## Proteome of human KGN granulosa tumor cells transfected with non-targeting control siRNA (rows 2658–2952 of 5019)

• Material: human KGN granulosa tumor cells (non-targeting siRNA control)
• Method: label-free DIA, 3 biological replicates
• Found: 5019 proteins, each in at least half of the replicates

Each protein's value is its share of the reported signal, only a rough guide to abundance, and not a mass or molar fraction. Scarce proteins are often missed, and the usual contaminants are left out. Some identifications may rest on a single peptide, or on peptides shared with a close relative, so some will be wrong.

| gene | protein id | protein name | amount (ppm) |
| --- | --- | --- | --- |
| CLUH | O75153 | Clustered mitochondria protein homolog | 27 |
| CCDC12 | Q8WUD4 | Coiled-coil domain-containing protein 12 | 27 |
| MEMO1 | Q9Y316 | Protein MEMO1 | 27 |
| FARP1 | Q9Y4F1 | FERM, ARHGEF and pleckstrin domain-containing protein 1 | 27 |
| CMAS | Q8NFW8 | N-acylneuraminate cytidylyltransferase | 27 |
| SNX5 | Q9Y5X3 | Sorting nexin-5 | 27 |
| UBTF | P17480 | Nucleolar transcription factor 1 | 27 |
| RRP1 | P56182 | Ribosomal RNA processing protein 1 homolog A | 27 |
| IFIT5 | Q13325 | Interferon-induced protein with tetratricopeptide repeats 5 | 27 |
| PIN4 | Q9Y237 | Peptidyl-prolyl cis-trans isomerase NIMA-interacting 4 | 27 |
| NT5DC1 | Q5TFE4 | 5'-nucleotidase domain-containing protein 1 | 27 |
| OTUD6B | Q8N6M0 | Deubiquitinase OTUD6B | 27 |
| SPC24 | Q8NBT2 | Kinetochore protein Spc24 | 27 |
| GSTZ1 | O43708 | Maleylacetoacetate isomerase | 27 |
| OGFR | Q9NZT2 | Opioid growth factor receptor | 27 |
| TACO1 | Q9BSH4 | Translational activator of cytochrome c oxidase 1 | 27 |
| SIL1 | Q9H173 | Nucleotide exchange factor SIL1 | 27 |
| DCTPP1 | Q9H773 | dCTP pyrophosphatase 1 | 27 |
| DLGAP4 | Q9Y2H0 | Disks large-associated protein 4 | 27 |
| PDCD1LG2 | Q9BQ51 | Programmed cell death 1 ligand 2 | 27 |
| BAK1 | Q16611 | Bcl-2 homologous antagonist/killer | 26 |
| DPM3 | Q9P2X0 | Dolichol-phosphate mannosyltransferase subunit 3 | 26 |
| PPP4C | P60510 | Serine/threonine-protein phosphatase 4 catalytic subunit | 26 |
| GOSR1 | O95249 | Golgi SNAP receptor complex member 1 | 26 |
| BUD31 | P41223 | Protein BUD31 homolog | 26 |
| YAP1 | P46937 | Transcriptional coactivator YAP1 | 26 |
| ACBD5 | Q5T8D3 | Acyl-CoA-binding domain-containing protein 5 | 26 |
| METTL26 | Q96S19 | Methyltransferase-like 26 | 26 |
| EMC3 | Q9P0I2 | ER membrane protein complex subunit 3 | 26 |
| HECTD3 | Q5T447 | E3 ubiquitin-protein ligase HECTD3 | 26 |
| FADS1 | O60427 | Acyl-CoA (8-3)-desaturase | 26 |
| SELENOM | Q8WWX9 | Selenoprotein M | 26 |
| VPS37A | Q8NEZ2 | Vacuolar protein sorting-associated protein 37A | 26 |
| HSD17B11 | Q8NBQ5 | Estradiol 17-beta-dehydrogenase 11 | 26 |
| CAPS | Q13938 | Calcyphosin | 26 |
| SMAP1 | Q8IYB5 | Stromal membrane-associated protein 1 | 26 |
| CLCC1 | Q96S66 | Chloride channel CLIC-like protein 1 | 26 |
| MRPS28 | Q9Y2Q9 | Small ribosomal subunit protein bS1m | 26 |
| SNAPIN | O95295 | SNARE-associated protein Snapin | 26 |
| Q6ZSR9 | Q6ZSR9 | Uncharacterized protein FLJ45252 | 26 |
| CCDC22 | O60826 | Coiled-coil domain-containing protein 22 | 26 |
| SLC29A1 | Q99808 | Equilibrative nucleoside transporter 1 | 26 |
| MYO9B | Q13459 | Unconventional myosin-IXb | 26 |
| WDR12 | Q9GZL7 | Ribosome biogenesis protein WDR12 | 26 |
| RBCK1 | Q9BYM8 | RanBP-type and C3HC4-type zinc finger-containing protein 1 | 26 |
| EIF2B2 | P49770 | Translation initiation factor eIF2B subunit beta | 26 |
| ALDH3B1 | P43353 | Aldehyde dehydrogenase family 3 member B1 | 26 |
| SORD | Q00796 | Sorbitol dehydrogenase | 26 |
| SYNM | O15061 | Synemin | 26 |
| PHLDB2 | Q86SQ0 | Pleckstrin homology-like domain family B member 2 | 26 |
| TOR1A | O14656 | Torsin-1A | 26 |
| XPO6 | Q96QU8 | Exportin-6 | 26 |
| HSP90AB3P | Q58FF7 | Putative heat shock protein HSP 90-beta-3 | 26 |
| SCRN2 | Q96FV2 | Secernin-2 | 26 |
| PPP6R1 | Q9UPN7 | Serine/threonine-protein phosphatase 6 regulatory subunit 1 | 26 |
| SPNS1 | Q9H2V7 | Protein spinster homolog 1 | 26 |
| POP1 | Q99575 | Ribonucleases P/MRP protein subunit POP1 | 26 |
| ADPGK | Q9BRR6 | ADP-dependent glucokinase | 26 |
| ACSL1 | P33121 | Long-chain-fatty-acid--CoA ligase 1 | 26 |
| DAPK3 | O43293 | Death-associated protein kinase 3 | 26 |
| ARFGAP3 | Q9NP61 | ADP-ribosylation factor GTPase-activating protein 3 | 26 |
| TOM1L2 | Q6ZVM7 | TOM1-like protein 2 | 26 |
| SNRNP40 | Q96DI7 | U5 small nuclear ribonucleoprotein 40 kDa protein | 26 |
| DPP7 | Q9UHL4 | Dipeptidyl peptidase 2 | 25 |
| PNPLA6 | Q8IY17 | Patatin-like phospholipase domain-containing protein 6 | 25 |
| CHD4 | Q14839 | Chromodomain-helicase-DNA-binding protein 4 | 25 |
| RPF2 | Q9H7B2 | Ribosome production factor 2 homolog | 25 |
| MYO1B | O43795 | Unconventional myosin-Ib | 25 |
| ATP6V1D | Q9Y5K8 | V-type proton ATPase subunit D | 25 |
| NR3C1 | P04150 | Glucocorticoid receptor | 25 |
| MOCS2 | O96007 | Molybdopterin synthase catalytic subunit | 25 |
| RABGGTA | Q92696 | Geranylgeranyl transferase type-2 subunit alpha | 25 |
| ATP13A1 | Q9HD20 | Endoplasmic reticulum transmembrane helix translocase | 25 |
| VPS51 | Q9UID3 | Vacuolar protein sorting-associated protein 51 homolog | 25 |
| DHX29 | Q7Z478 | ATP-dependent RNA helicase DHX29 | 25 |
| ADO | Q96SZ5 | 2-aminoethanethiol dioxygenase | 25 |
| HRAS | P01112 | GTPase HRas | 25 |
| PPP4R1 | Q8TF05 | Serine/threonine-protein phosphatase 4 regulatory subunit 1 | 25 |
| AUP1 | Q9Y679 | Lipid droplet-regulating VLDL assembly factor AUP1 | 25 |
| MEA1 | Q16626 | Male-enhanced antigen 1 | 25 |
| MAP2K4 | P45985 | Dual specificity mitogen-activated protein kinase kinase 4 | 25 |
| ISOC2 | Q96AB3 | Isochorismatase domain-containing protein 2 | 25 |
| TEX10 | Q9NXF1 | Testis-expressed protein 10 | 25 |
| VWA8 | A3KMH1 | von Willebrand factor A domain-containing protein 8 | 25 |
| FNDC3B | Q53EP0 | Fibronectin type III domain-containing protein 3B | 25 |
| STX8 | Q9UNK0 | Syntaxin-8 | 25 |
| CD274 | Q9NZQ7 | Programmed cell death 1 ligand 1 | 25 |
| ROCK1 | Q13464 | Rho-associated protein kinase 1 | 25 |
| UBE3C | Q15386 | Ubiquitin-protein ligase E3C | 25 |
| RPRD1B | Q9NQG5 | Regulation of nuclear pre-mRNA domain-containing protein 1B | 25 |
| CDC42EP4 | Q9H3Q1 | Cdc42 effector protein 4 | 25 |
| CLPB | Q9H078 | Mitochondrial disaggregase | 25 |
| ELP1 | O95163 | Elongator complex protein 1 | 25 |
| GSTM2 | P28161 | Glutathione S-transferase Mu 2 | 25 |
| NT5C2 | P49902 | Cytosolic purine 5'-nucleotidase | 25 |
| RPA1 | P27694 | Replication protein A 70 kDa DNA-binding subunit | 25 |
| SDF2L1 | Q9HCN8 | Stromal cell-derived factor 2-like protein 1 | 25 |
| GTF2F1 | P35269 | General transcription factor IIF subunit 1 | 25 |
| USP39 | Q53GS9 | Ubiquitin carboxyl-terminal hydrolase 39 | 25 |
| EML2 | O95834 | Echinoderm microtubule-associated protein-like 2 | 25 |
| NDUFAF2 | Q8N183 | NADH dehydrogenase [ubiquinone] 1 alpha subcomplex assembly factor 2 | 25 |
| LMF2 | Q9BU23 | Lipase maturation factor 2 | 25 |
| RAD50 | Q92878 | DNA repair protein RAD50 | 25 |
| LLPH | Q9BRT6 | Protein LLP homolog | 25 |
| SCYL2 | Q6P3W7 | SCY1-like protein 2 | 25 |
| MRPL1 | Q9BYD6 | Large ribosomal subunit protein uL1m | 25 |
| ATP2C1 | P98194 | Calcium-transporting ATPase type 2C member 1 | 25 |
| SRXN1 | Q9BYN0 | Sulfiredoxin-1 | 25 |
| MCM7 | P33993 | DNA replication licensing factor MCM7 | 25 |
| SLFN5 | Q08AF3 | Schlafen family member 5 | 25 |
| DDX23 | Q9BUQ8 | Probable ATP-dependent RNA helicase DDX23 | 25 |
| GIT2 | Q14161 | ARF GTPase-activating protein GIT2 | 25 |
| CCDC9B | Q6ZUT6 | Coiled-coil domain-containing protein 9B | 25 |
| PALS2 | Q9NZW5 | Protein PALS2 | 25 |
| CRELD2 | Q6UXH1 | Protein disulfide isomerase CRELD2 | 24 |
| PKIG | Q9Y2B9 | cAMP-dependent protein kinase inhibitor gamma | 24 |
| PKN1 | Q16512 | Serine/threonine-protein kinase N1 | 24 |
| ITPRIP | Q8IWB1 | Inositol 1,4,5-trisphosphate receptor-interacting protein | 24 |
| PROCR | Q9UNN8 | Endothelial protein C receptor | 24 |
| GCLC | P48506 | Glutamate--cysteine ligase catalytic subunit | 24 |
| YES1 | P07947 | Tyrosine-protein kinase Yes | 24 |
| SNCA | P37840 | Alpha-synuclein | 24 |
| IFI44L | Q53G44 | Interferon-induced protein 44-like | 24 |
| TBC1D10A | Q9BXI6 | TBC1 domain family member 10A | 24 |
| ZNRD2 | O60232 | Protein ZNRD2 | 24 |
| ZPR1 | O75312 | Zinc finger protein ZPR1 | 24 |
| TBC1D13 | Q9NVG8 | TBC1 domain family member 13 | 24 |
| TIMMDC1 | Q9NPL8 | Complex I assembly factor TIMMDC1, mitochondrial | 24 |
| GLMP | Q8WWB7 | Glycosylated lysosomal membrane protein | 24 |
| NAGLU | P54802 | Alpha-N-acetylglucosaminidase | 24 |
| DERL1 | Q9BUN8 | Derlin-1 | 24 |
| OASL | Q15646 | 2'-5'-oligoadenylate synthase-like protein | 24 |
| SNX8 | Q9Y5X2 | Sorting nexin-8 | 24 |
| YLPM1 | P49750 | YLP motif-containing protein 1 | 24 |
| GNE | Q9Y223 | Bifunctional UDP-N-acetylglucosamine 2-epimerase/N-acetylmannosamine kinase | 24 |
| CWC15 | Q9P013 | Spliceosome-associated protein CWC15 homolog | 24 |
| DHX36 | Q9H2U1 | ATP-dependent DNA/RNA helicase DHX36 | 24 |
| LYPLA1 | O75608 | Acyl-protein thioesterase 1 | 24 |
| CNIH4 | Q9P003 | Protein cornichon homolog 4 | 24 |
| MRPL46 | Q9H2W6 | Large ribosomal subunit protein mL46 | 24 |
| RABEP2 | Q9H5N1 | Rab GTPase-binding effector protein 2 | 24 |
| NUDT16 | Q96DE0 | U8 snoRNA-decapping enzyme | 24 |
| MAN1B1 | Q9UKM7 | Endoplasmic reticulum mannosyl-oligosaccharide 1,2-alpha-mannosidase | 24 |
| SAMHD1 | Q9Y3Z3 | Deoxynucleoside triphosphate triphosphohydrolase SAMHD1 | 24 |
| ATL2 | Q8NHH9 | Atlastin-2 | 24 |
| PPIG | Q13427 | Peptidyl-prolyl cis-trans isomerase G | 24 |
| MAP2 | P11137 | Microtubule-associated protein 2 | 24 |
| DCUN1D1 | Q96GG9 | DCN1-like protein 1 | 24 |
| NPM3 | O75607 | Nucleoplasmin-3 | 24 |
| MAK16 | Q9BXY0 | Protein MAK16 homolog | 24 |
| SRA1 | Q9HD15 | Steroid receptor RNA activator 1 | 24 |
| FCHO2 | Q0JRZ9 | F-BAR domain only protein 2 | 24 |
| ILKAP | Q9H0C8 | Integrin-linked kinase-associated serine/threonine phosphatase 2C | 24 |
| COMMD2 | Q86X83 | COMM domain-containing protein 2 | 24 |
| SMC3 | Q9UQE7 | Structural maintenance of chromosomes protein 3 | 24 |
| SLC12A9 | Q9BXP2 | Solute carrier family 12 member 9 | 24 |
| STK38 | Q15208 | Serine/threonine-protein kinase 38 | 24 |
| VPS26C | O14972 | Vacuolar protein sorting-associated protein 26C | 24 |
| MRPS11 | P82912 | Small ribosomal subunit protein uS11m | 24 |
| RPL7L1 | Q6DKI1 | Ribosomal protein uL30-like | 24 |
| CNOT2 | Q9NZN8 | CCR4-NOT transcription complex subunit 2 | 24 |
| MAP3K20 | Q9NYL2 | Mitogen-activated protein kinase kinase kinase 20 | 24 |
| HSPA2 | P54652 | Heat shock-related 70 kDa protein 2 | 24 |
| HSD17B7 | P56937 | 3-keto-steroid reductase/17-beta-hydroxysteroid dehydrogenase 7 | 23 |
| RABEP1 | Q15276 | Rab GTPase-binding effector protein 1 | 23 |
| ECHDC1 | Q9NTX5 | Ethylmalonyl-CoA decarboxylase | 23 |
| ITPRID2 | P28290 | Protein ITPRID2 | 23 |
| SIAE | Q9HAT2 | Sialate O-acetylesterase | 23 |
| FTO | Q9C0B1 | Alpha-ketoglutarate-dependent dioxygenase FTO | 23 |
| CLASP2 | O75122 | CLIP-associating protein 2 | 23 |
| WDR26 | Q9H7D7 | WD repeat-containing protein 26 | 23 |
| VTA1 | Q9NP79 | Vacuolar protein sorting-associated protein VTA1 homolog | 23 |
| MRPS5 | P82675 | Small ribosomal subunit protein uS5m | 23 |
| MINPP1 | Q9UNW1 | Multiple inositol polyphosphate phosphatase 1 | 23 |
| NOB1 | Q9ULX3 | RNA-binding protein NOB1 | 23 |
| MRPS31 | Q92665 | Small ribosomal subunit protein mS31 | 23 |
| HYPK | Q9NX55 | Huntingtin-interacting protein K | 23 |
| WASHC4 | Q2M389 | WASH complex subunit 4 | 23 |
| SERINC1 | Q9NRX5 | Serine incorporator 1 | 23 |
| FUCA2 | Q9BTY2 | Plasma alpha-L-fucosidase | 23 |
| GRWD1 | Q9BQ67 | Glutamate-rich WD repeat-containing protein 1 | 23 |
| RBM10 | P98175 | RNA-binding protein 10 | 23 |
| DAB2IP | Q5VWQ8 | Disabled homolog 2-interacting protein | 23 |
| CLASP1 | Q7Z460 | CLIP-associating protein 1 | 23 |
| MRTO4 | Q9UKD2 | mRNA turnover protein 4 homolog | 23 |
| HSPA4L | O95757 | Heat shock 70 kDa protein 4L | 23 |
| CLPTM1L | Q96KA5 | Lipid scramblase CLPTM1L | 23 |
| CELF1 | Q92879 | CUGBP Elav-like family member 1 | 23 |
| PHYHD1 | Q5SRE7 | Phytanoyl-CoA dioxygenase domain-containing protein 1 | 23 |
| EMG1 | Q92979 | Ribosomal RNA small subunit methyltransferase NEP1 | 23 |
| RNF14 | Q9UBS8 | E3 ubiquitin-protein ligase RNF14 | 23 |
| PTCD3 | Q96EY7 | Small ribosomal subunit protein mS39 | 23 |
| MECP2 | P51608 | Methyl-CpG-binding protein 2 | 23 |
| MRPS9 | P82933 | Small ribosomal subunit protein uS9m | 23 |
| UTP14A | Q9BVJ6 | U3 small nucleolar RNA-associated protein 14 homolog A | 23 |
| KIAA2013 | Q8IYS2 | Uncharacterized protein KIAA2013 | 23 |
| ACYP2 | P14621 | Acylphosphatase-2 | 23 |
| MRPS10 | P82664 | Small ribosomal subunit protein uS10m | 23 |
| GNL1 | P36915 | Guanine nucleotide-binding protein-like 1 | 23 |
| LIMD1 | Q9UGP4 | LIM domain-containing protein 1 | 23 |
| CYB5A | P00167 | Cytochrome b5 | 23 |
| STX10 | O60499 | Syntaxin-10 | 23 |
| PFN3 | P60673 | Profilin-3 | 23 |
| OSBPL1A | Q9BXW6 | Oxysterol-binding protein-related protein 1 | 23 |
| NCBP2 | P52298 | Nuclear cap-binding protein subunit 2 | 23 |
| TBC1D4 | O60343 | TBC1 domain family member 4 | 23 |
| VPS36 | Q86VN1 | Vacuolar protein-sorting-associated protein 36 | 23 |
| GALNT1 | Q10472 | Polypeptide N-acetylgalactosaminyltransferase 1 | 23 |
| USP24 | Q9UPU5 | Ubiquitin carboxyl-terminal hydrolase 24 | 23 |
| LSM14A | Q8ND56 | Protein LSM14 homolog A | 23 |
| TMX4 | Q9H1E5 | Thioredoxin-related transmembrane protein 4 | 23 |
| GNPNAT1 | Q96EK6 | Glucosamine 6-phosphate N-acetyltransferase | 23 |
| OGA | O60502 | Protein O-GlcNAcase | 23 |
| NUP88 | Q99567 | Nuclear pore complex protein Nup88 | 23 |
| ACY1 | Q03154 | Aminoacylase-1 | 23 |
| MCM2 | P49736 | DNA replication licensing factor MCM2 | 23 |
| ARHGEF7 | Q14155 | Rho guanine nucleotide exchange factor 7 | 23 |
| LMCD1 | Q9NZU5 | LIM and cysteine-rich domains protein 1 | 23 |
| ATP6V0A1 | Q93050 | V-type proton ATPase 116 kDa subunit a 1 | 23 |
| RGS3 | P49796 | Regulator of G-protein signaling 3 | 23 |
| PAPOLA | P51003 | Poly(A) polymerase alpha | 23 |
| SEC24B | O95487 | Protein transport protein Sec24B | 23 |
| MPV17 | P39210 | Mitochondrial inner membrane protein Mpv17 | 23 |
| PRKAR1B | P31321 | cAMP-dependent protein kinase type I-beta regulatory subunit | 22 |
| SELENOS | Q9BQE4 | Selenoprotein S | 22 |
| TMEM30A | Q9NV96 | Cell cycle control protein 50A | 22 |
| STOM | P27105 | Stomatin | 22 |
| ERBIN | Q96RT1 | Erbin | 22 |
| DHRS7B | Q6IAN0 | Dehydrogenase/reductase SDR family member 7B | 22 |
| KRTDAP | P60985 | Keratinocyte differentiation-associated protein | 22 |
| HEATR1 | Q9H583 | HEAT repeat-containing protein 1 | 22 |
| TRIM56 | Q9BRZ2 | E3 ubiquitin-protein ligase TRIM56 | 22 |
| FECH | P22830 | Ferrochelatase, mitochondrial | 22 |
| MAP4K4 | O95819 | Mitogen-activated protein kinase kinase kinase kinase 4 | 22 |
| PIH1D1 | Q9NWS0 | PIH1 domain-containing protein 1 | 22 |
| COPS7B | Q9H9Q2 | COP9 signalosome complex subunit 7b | 22 |
| CDKN2AIP | Q9NXV6 | CDKN2A-interacting protein | 22 |
| TACC1 | O75410 | Transforming acidic coiled-coil-containing protein 1 | 22 |
| SLC30A1 | Q9Y6M5 | Proton-coupled zinc antiporter SLC30A1 | 22 |
| ARMC9 | Q7Z3E5 | LisH domain-containing protein ARMC9 | 22 |
| AMDHD2 | Q9Y303 | N-acetylglucosamine-6-phosphate deacetylase | 22 |
| PUM3 | Q15397 | Pumilio homolog 3 | 22 |
| THUMPD3 | Q9BV44 | tRNA (guanine(6)-N(2))-methyltransferase THUMP3 | 22 |
| HDAC6 | Q9UBN7 | Protein deacetylase HDAC6 | 22 |
| MOB4 | Q9Y3A3 | MOB-like protein phocein | 22 |
| SNW1 | Q13573 | SNW domain-containing protein 1 | 22 |
| MRPL33 | O75394 | Large ribosomal subunit protein bL33m | 22 |
| SMAD4 | Q13485 | Mothers against decapentaplegic homolog 4 | 22 |
| NFIC | P08651 | Nuclear factor 1 C-type | 22 |
| LACTB2 | Q53H82 | Endoribonuclease LACTB2 | 22 |
| UBXN6 | Q9BZV1 | UBX domain-containing protein 6 | 22 |
| GMDS | O60547 | GDP-mannose 4,6 dehydratase | 22 |
| IQSEC1 | Q6DN90 | IQ motif and SEC7 domain-containing protein 1 | 22 |
| DDX47 | Q9H0S4 | Probable ATP-dependent RNA helicase DDX47 | 22 |
| MRE11 | P49959 | Double-strand break repair protein MRE11 | 22 |
| CPT1A | P50416 | Carnitine O-palmitoyltransferase 1, liver isoform | 22 |
| POLR2L | P62875 | DNA-directed RNA polymerases I, II, and III subunit RPABC5 | 22 |
| IDUA | P35475 | Alpha-L-iduronidase | 22 |
| TCERG1 | O14776 | Transcription elongation regulator 1 | 22 |
| UPP1 | Q16831 | Uridine phosphorylase 1 | 22 |
| POLR2H | P52434 | DNA-directed RNA polymerases I, II, and III subunit RPABC3 | 22 |
| TDRD7 | Q8NHU6 | Tudor domain-containing protein 7 | 22 |
| COMMD6 | Q7Z4G1 | COMM domain-containing protein 6 | 22 |
| AGL | P35573 | Glycogen debranching enzyme | 22 |
| TRADD | Q15628 | Tumor necrosis factor receptor type 1-associated DEATH domain protein | 22 |
| MRPS17 | Q9Y2R5 | Small ribosomal subunit protein uS17m | 22 |
| RBMS2 | Q15434 | RNA-binding motif, single-stranded-interacting protein 2 | 22 |
| HEATR6 | Q6AI08 | HEAT repeat-containing protein 6 | 22 |
| BNIP1 | Q12981 | Vesicle transport protein SEC20 | 22 |
| GUSB | P08236 | Beta-glucuronidase | 22 |
| SIRT5 | Q9NXA8 | NAD-dependent protein deacylase sirtuin-5, mitochondrial | 22 |
| INPP5K | Q9BT40 | Inositol polyphosphate 5-phosphatase K | 22 |
| CTBS | Q01459 | Di-N-acetylchitobiase | 22 |
| PPP1R8 | Q12972 | Nuclear inhibitor of protein phosphatase 1 | 22 |
| YIPF3 | Q9GZM5 | Protein YIPF3 | 22 |
| ZFR | Q96KR1 | Zinc finger RNA-binding protein | 22 |
| CDK6 | Q00534 | Cyclin-dependent kinase 6 | 22 |
| ALDH1A3 | P47895 | Retinaldehyde dehydrogenase 3 | 21 |
| RWDD4 | Q6NW29 | RWD domain-containing protein 4 | 21 |
| NIFK | Q9BYG3 | MKI67 FHA domain-interacting nucleolar phosphoprotein | 21 |
| SLC44A1 | Q8WWI5 | Choline transporter-like protein 1 | 21 |
| ARFGEF2 | Q9Y6D5 | Brefeldin A-inhibited guanine nucleotide-exchange protein 2 | 21 |
| TATDN1 | Q6P1N9 | Deoxyribonuclease TATDN1 | 21 |
| TMEM87A | Q8NBN3 | Transmembrane protein 87A | 21 |
| PAF1 | Q8N7H5 | RNA polymerase II-associated factor 1 homolog | 21 |
| VPS53 | Q5VIR6 | Vacuolar protein sorting-associated protein 53 homolog | 21 |
| PRPSAP2 | O60256 | Phosphoribosyl pyrophosphate synthase-associated protein 2 | 21 |
| AAMP | Q13685 | Angio-associated migratory cell protein | 21 |
| PPM1A | P35813 | Protein phosphatase 1A | 21 |
| ELP3 | Q9H9T3 | Elongator complex protein 3 | 21 |
| ARFIP2 | P53365 | Arfaptin-2 | 21 |
| TSR1 | Q2NL82 | Pre-rRNA-processing protein TSR1 homolog | 21 |
| SEC24A | O95486 | Protein transport protein Sec24A | 21 |
| LZTFL1 | Q9NQ48 | Leucine zipper transcription factor-like protein 1 | 21 |
| PDS5A | Q29RF7 | Sister chromatid cohesion protein PDS5 homolog A | 21 |